# Plasmodium falciparum T-complex protein 1 subunit epsilon (PF3D7_0320300)

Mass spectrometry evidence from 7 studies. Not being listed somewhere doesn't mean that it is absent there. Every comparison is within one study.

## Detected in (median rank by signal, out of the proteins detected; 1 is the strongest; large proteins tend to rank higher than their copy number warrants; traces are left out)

- cultured cells | #150 of 3500 (3 studies, 110 to 230)
- stage V gametocytes | #120 of 2300 (1 study)
- asexual blood stage (Plasmodium falciparum with Homo sapiens) | #230 of 5900 (1 study)
- gametocytes | #600 of 4300 (1 study)
- cultured cells (Plasmodium falciparum with Homo sapiens) | #910 of 2500 (1 study)

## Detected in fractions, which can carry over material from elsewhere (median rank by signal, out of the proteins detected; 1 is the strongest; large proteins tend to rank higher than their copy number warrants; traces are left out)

- gametocytes, 25-35% sucrose fraction | #250 of 1600 (1 study)
- gametocytes, 45-60% sucrose fraction | #360 of 1700 (1 study)
- gametocytes, 35-45% sucrose fraction | #380 of 1700 (1 study)